# ppp1r12a – Protein phosphatase 1 regulatory subunit 12A, Danio rerio [Q6DRG7]

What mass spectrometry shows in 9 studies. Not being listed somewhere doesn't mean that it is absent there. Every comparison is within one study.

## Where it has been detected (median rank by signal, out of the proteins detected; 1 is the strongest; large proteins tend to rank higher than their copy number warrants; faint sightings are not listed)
  ventricle	rank 500 of 5000 (1 study)
  atrium	rank 520 of 5300 (1 study)
  heart	rank 760 of 1200 (1 study)
  retina	rank 870 of 1300 (1 study)
  larval trunk	rank 2300 of 5700 (1 study)
  PAC2 cells	rank 2400 of 6400 (1 study)
  sperm	rank 2300 of 4700 (1 study)
  embryo	rank 3100 of 7700 (1 study)
  larva	rank 3200 of 6000 (1 study)
  liver	rank 3000 of 5200 (1 study)